Title: Proteins in serum-free conditioned medium of human PC-9 lung adenocarcinoma cells

PC-9 is a human lung adenocarcinoma cell line that carries an activating EGFR exon 19 deletion and depends on EGFR signalling. Cells were rinsed and kept for 24 hours in serum-free RPMI-1640. The conditioned medium was then filtered, concentrated and analysed to catalogue the proteins the cells release.

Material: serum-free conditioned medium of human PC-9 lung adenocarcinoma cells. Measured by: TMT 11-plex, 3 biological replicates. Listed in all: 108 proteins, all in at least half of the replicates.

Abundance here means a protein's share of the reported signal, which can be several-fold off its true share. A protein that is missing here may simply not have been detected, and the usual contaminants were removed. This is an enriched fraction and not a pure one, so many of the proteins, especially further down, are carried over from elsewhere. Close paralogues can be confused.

KLK6 (Kallikrein-6): 36000 ppm; AGRN (Agrin): 15000 ppm; FN1 (Fibronectin): 14000 ppm; SERPINE2 (Glia-derived nexin): 11000 ppm; LAMA5 (Laminin subunit alpha-5): 9300 ppm; YWHAZ (14-3-3 protein zeta/delta): 7200 ppm; PCSK9 (Proprotein convertase subtilisin/kexin type 9): 6700 ppm; GPC1 (Glypican-1): 5700 ppm; TINAGL1 (Tubulointerstitial nephritis antigen-like): 4200 ppm; LAMC1 (Laminin subunit gamma-1): 4200 ppm; FLNB (Filamin-B): 3800 ppm; LAMB1 (Laminin subunit beta-1): 3800 ppm; KLK5 (Kallikrein-5): 3800 ppm; CD109 (CD109 antigen): 3600 ppm; DAG1 (Dystroglycan 1): 2800 ppm; AKR1B1 (Aldo-keto reductase family 1 member B1): 2800 ppm; FUCA2 (Plasma alpha-L-fucosidase): 2700 ppm; CCT8 (T-complex protein 1 subunit theta): 2700 ppm; STC2 (Stanniocalcin-2): 2600 ppm; OLFML3 (Olfactomedin-like protein 3): 2500 ppm, seen in 2 of 3; FBLN1 (Fibulin-1): 2100 ppm; NME2 (Nucleoside diphosphate kinase B): 2000 ppm; SERPINB7 (Serpin B7): 1800 ppm; LAMA3 (Laminin subunit alpha-3): 1800 ppm; C3 (Complement C3): 1800 ppm; INHBA (Inhibin beta A chain): 1700 ppm, seen in 2 of 3; SDC4 (Syndecan-4): 1600 ppm; PTPRK (Receptor-type tyrosine-protein phosphatase kappa): 1600 ppm.
FSCN1 (Fascin): 1600 ppm; PLS3 (Plastin-3): 1400 ppm; SUMF2 (Inactive C-alpha-formylglycine-generating enzyme 2): 1300 ppm; CPA4 (Carboxypeptidase A4): 1300 ppm; SFRP1 (Secreted frizzled-related protein 1): 1300 ppm; SERPINB1 (Leukocyte elastase inhibitor): 1300 ppm; CLU (Clusterin): 1100 ppm; C1R (Complement C1r subcomponent): 1100 ppm; LMAN2 (Vesicular integral-membrane protein VIP36): 1000 ppm; SPTBN1 (Spectrin beta chain, non-erythrocytic 1): 1000 ppm; ATIC (Bifunctional purine biosynthesis protein ATIC): 970 ppm; SLPI (Antileukoproteinase): 950 ppm; ANXA8 (Annexin A8): 950 ppm; GRN (Progranulin): 930 ppm; CCT3 (T-complex protein 1 subunit gamma): 910 ppm; PRKCSH (Glucosidase 2 subunit beta): 880 ppm; PI3 (Elafin): 850 ppm, seen in 2 of 3; CTSL (Procathepsin L): 840 ppm, seen in 2 of 3; RPLP2 (Large ribosomal subunit protein P2): 820 ppm; IGFBP6 (Insulin-like growth factor-binding protein 6): 810 ppm; ADAM10 (Disintegrin and metalloproteinase domain-containing protein 10): 800 ppm; NTN1 (Netrin-1): 800 ppm; PTGFRN (Prostaglandin F2 receptor negative regulator): 780 ppm; MAN2B1 (Lysosomal alpha-mannosidase): 770 ppm; EFNA5 (Ephrin-A5): 760 ppm; RPL10A (Large ribosomal subunit protein uL1): 740 ppm; PPIC (Peptidyl-prolyl cis-trans isomerase C): 740 ppm; QSOX2 (Sulfhydryl oxidase 2): 700 ppm.
EIF3B (Eukaryotic translation initiation factor 3 subunit B): 690 ppm; G3BP1 (Ras GTPase-activating protein-binding protein 1): 680 ppm; RPSA (Small ribosomal subunit protein uS2): 670 ppm; PVR (Poliovirus receptor): 650 ppm; SPP1 (Osteopontin): 650 ppm, seen in 2 of 3; HSPH1 (Heat shock protein 105 kDa): 590 ppm; ITM2B (Integral membrane protein 2B): 580 ppm; PTGR1 (Prostaglandin reductase 1): 570 ppm, seen in 2 of 3; EXTL2 (Exostosin-like 2): 560 ppm; CPVL (Probable serine carboxypeptidase CPVL): 550 ppm, seen in 2 of 3; IGLL5 (Immunoglobulin lambda-like polypeptide 5): 540 ppm; CANT1 (Soluble calcium-activated nucleotidase 1): 530 ppm; EFNA1 (Ephrin-A1): 520 ppm; GSR (Glutathione reductase, mitochondrial): 520 ppm, seen in 2 of 3; SLC3A2 (Amino acid transporter heavy chain SLC3A2): 520 ppm; COL6A1 (Collagen alpha-1(VI) chain): 500 ppm; AKR1A1 (Aldo-keto reductase family 1 member A1): 480 ppm; TFRC (Transferrin receptor protein 1): 410 ppm; NUCB2 (Nucleobindin-2): 400 ppm; PRMT1 (Protein arginine N-methyltransferase 1): 390 ppm; B4GAT1 (Beta-1,4-glucuronyltransferase 1): 380 ppm, seen in 2 of 3; FSTL3 (Follistatin-related protein 3): 380 ppm; UBE2K (Ubiquitin-conjugating enzyme E2 K): 380 ppm, seen in 2 of 3; MYDGF (Myeloid-derived growth factor): 360 ppm; MAN1A1 (Mannosyl-oligosaccharide 1,2-alpha-mannosidase IA): 350 ppm; TOR1B (Torsin-1B): 350 ppm, seen in 2 of 3; XYLT2 (Xylosyltransferase 2): 320 ppm; LTBP3 (Latent-transforming growth factor beta-binding protein 3): 320 ppm.
HSPD1 (60 kDa heat shock protein, mitochondrial): 310 ppm, seen in 2 of 3; ACP1 (Low molecular weight phosphotyrosine protein phosphatase): 310 ppm, seen in 2 of 3; RPS28 (Small ribosomal subunit protein eS28): 270 ppm; CRIM1 (Cysteine-rich motor neuron 1 protein): 240 ppm, seen in 2 of 3; BTD (Biotinidase): 230 ppm; GALNS (N-acetylgalactosamine-6-sulfatase): 230 ppm, seen in 2 of 3; PROCR (Endothelial protein C receptor): 220 ppm, seen in 2 of 3; JUP (Junction plakoglobin): 220 ppm, seen in 2 of 3; SIRPA (Tyrosine-protein phosphatase non-receptor type substrate 1): 210 ppm, seen in 2 of 3; G3BP2 (Ras GTPase-activating protein-binding protein 2): 200 ppm; EIF3D (Eukaryotic translation initiation factor 3 subunit D): 190 ppm, seen in 2 of 3; TMEM132A (Transmembrane protein 132A): 190 ppm; SUPT16H (FACT complex subunit SPT16): 180 ppm, seen in 2 of 3; PRCP (Lysosomal Pro-X carboxypeptidase): 150 ppm, seen in 2 of 3; JAG1 (Protein jagged-1): 150 ppm; EPHB2 (Ephrin type-B receptor 2): 140 ppm, seen in 2 of 3; CPB2 (Carboxypeptidase B2): 120 ppm, seen in 2 of 3; PRNP (Major prion protein): 120 ppm, seen in 2 of 3; CHID1 (Chitinase domain-containing protein 1): 110 ppm, seen in 2 of 3; SGCE (Epsilon-sarcoglycan): 99 ppm; VPS26A (Vacuolar protein sorting-associated protein 26A): 95 ppm, seen in 2 of 3; SSRP1 (FACT complex subunit SSRP1): 94 ppm, seen in 2 of 3; NEDD8 (Ubiquitin-like protein NEDD8): 94 ppm, seen in 2 of 3; ADSS2 (Adenylosuccinate synthetase isozyme 2): 73 ppm, seen in 2 of 3.

The kallikrein serine proteases KLK6 and KLK5 rank high, alongside basement-membrane and matrix proteins: agrin, fibronectin, laminin chains and glypican-1. PCSK9 and stanniocalcin-2 are also prominent secreted products. Relatively few proteins were quantified for this line.